fimF Protein FimF, Escherichia coli

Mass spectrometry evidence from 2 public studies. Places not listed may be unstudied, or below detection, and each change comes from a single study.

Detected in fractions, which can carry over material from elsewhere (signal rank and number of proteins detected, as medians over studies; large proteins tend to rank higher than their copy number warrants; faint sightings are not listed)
• cultured cells, extracellular vesicles — no. 170 of 750 (1 study)

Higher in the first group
• tolC ybjP double deletion vs wild type, exponential phase, in Escherichia coli BW25113 cells grown in Mueller Hinton broth, exponential phase: quantified only in ΔtolC ΔybjP exponential (n=3)
• tolC ybjP double deletion vs wild type, stationary phase, in Escherichia coli BW25113 cells grown in Mueller Hinton broth, stationary phase: quantified only in ΔtolC ΔybjP stationary (n=3)

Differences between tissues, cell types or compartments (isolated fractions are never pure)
• outer membrane vesicles vs parent whole bacteria, in Escherichia coli cultured cells: quantified only in OMVs (n=3)